CNGB1 (Cyclic nucleotide-gated channel beta-1) in Homo sapiens

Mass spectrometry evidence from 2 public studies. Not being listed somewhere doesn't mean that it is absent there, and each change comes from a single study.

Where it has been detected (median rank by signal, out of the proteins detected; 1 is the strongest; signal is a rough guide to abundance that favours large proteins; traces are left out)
BeWo b30 cells; no. 1200 of 4000 (1 study)

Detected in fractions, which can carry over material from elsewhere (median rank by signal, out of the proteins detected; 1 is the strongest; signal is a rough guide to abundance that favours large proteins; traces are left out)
retina, lysis buffer extract; no. 240 of 4400 (1 study)
retina, RIPA buffer extract; no. 280 of 4600 (1 study)
hippocampus, lysis buffer extract; no. 480 of 4300 (1 study)
hippocampus, RIPA buffer extract; no. 850 of 4200 (1 study)